**B3galnt1 – UDP-GalNAc:beta-1,3-N-acetylgalactosaminyltransferase 1, Mus musculus**

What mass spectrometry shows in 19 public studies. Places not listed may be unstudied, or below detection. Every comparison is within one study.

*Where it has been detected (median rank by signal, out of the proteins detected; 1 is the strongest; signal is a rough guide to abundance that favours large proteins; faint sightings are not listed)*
• oocytes: rank 2300 of 3600 (2 studies, 2000 to 2500)
• pericytes: rank 3400 of 5000 (1 study)
• embryonic fibroblasts: rank 4500 of 8500 (2 studies, 4200 to 4800)
• MIN6 cells: rank 4800 of 8300 (1 study)
• microglia: rank 4300 of 6400 (2 studies, 3800 to 4800)
• retina: rank 4700 of 7300 (1 study)
• spinal cord stem cell cultures: rank 4800 of 7700 (1 study)
• testis: rank 5000 of 7200 (1 study)
• ovary: rank 5200 of 7900 (1 study)
• fibroblasts: rank 5200 of 7900 (1 study)
• BV-2 cells: rank 5600 of 8100 (1 study)
• primary neurons: rank 6400 of 9200 (1 study)

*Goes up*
• mouse embryonic fibroblasts and early iPSC colonies during reprogramming with Yamanaka factors | CYLD-deficient vs wild-type, day 4 of reprogramming | 2.3× (n=3)
• mouse embryonic fibroblasts and early iPSC colonies during reprogramming with Yamanaka factors | day 3 vs day 0 of reprogramming, CYLD-deficient | 3.3× (n=3)
• mouse EPP2 pancreatic cancer cells with doxycycline-induced Cas9 | Elp3 knockout vs control, both with 50 nM rapamycin | 1.5× (n=5)
• kidney of C57BL/6J mice | 4 weeks vs 1 week of age | 1.5× (n=10)
• oocytes isolated from mouse ovaries | postnatal day 5 vs day 2 | 12× (n=6)
• sorted male germ cells from mouse testis | early pachytene vs zygotene spermatocytes | 51× (n=3)

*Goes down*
• CD11b-positive microglia isolated from cerebrum of mice | APP NL-G-F knock-in vs wild type, 6 months old | 3.6× (n=3)
• CD11b-positive microglia isolated from cerebrum of mice | APP NL-G-F knock-in vs wild type, 12 months old | 2× (n=3)
• sorted male germ cells from mouse testis | early diplotene vs late pachytene spermatocytes | 1.7× (n=3)